## Arabidopsis thaliana At2g36835 (thale cress) hypothetical protein

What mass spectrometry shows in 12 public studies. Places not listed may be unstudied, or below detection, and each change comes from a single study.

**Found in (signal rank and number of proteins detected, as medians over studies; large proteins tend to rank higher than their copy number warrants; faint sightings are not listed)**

leaf | no. 1800 of 3700 (3 studies, 1400 to 2200)
seedling | no. 2100 of 4900 (6 studies, 1700 to 3300)
whole plant | no. 2800 of 5100 (2 studies, 1900 to 3800)

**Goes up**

whole seedlings of Arabidopsis thaliana Col-0 grown 3 days in the dark; 24 h white light vs 0 h (etiolated): 2.3x (n=3)
whole seedlings of Arabidopsis thaliana Col-0 grown 3 days in the dark; 48 h white light vs 0 h (etiolated): 2.9x (n=3)
whole seedlings of Arabidopsis thaliana Col-0 grown 3 days in the dark; 72 h white light vs 0 h (etiolated): 3.2x (n=3)
whole seedlings of Arabidopsis thaliana Col-0 grown 3 days in the dark; 96 h white light vs 0 h (etiolated): 3x (n=3)

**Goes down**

leaves of 28-day-old Arabidopsis thaliana plants; pNHP2 line vs wild type: 1.6x (n=3)
seedlings of Arabidopsis thaliana Col-0; 150 mM NaCl for 2 days vs untreated, in Col-0: 2.4x (n=3)
Arabidopsis thaliana Col-0 plants; nitrogen starvation vs control with nitrogen: 2.2x (n=4)
Arabidopsis thaliana plants; nitrogen starvation vs control with nitrogen, in atg5 knockout: 1.9x (n=4)
Arabidopsis thaliana plants; carbon starvation vs control with carbon, in atg7 knockout: 3.4x (n=4)
Arabidopsis thaliana plants; carbon starvation vs control with carbon, in atg8 nine-gene mutant: 3.8x (n=4)
Arabidopsis thaliana plants; nitrogen starvation vs control with nitrogen, in atg8 nine-gene mutant: 1.7x (n=4)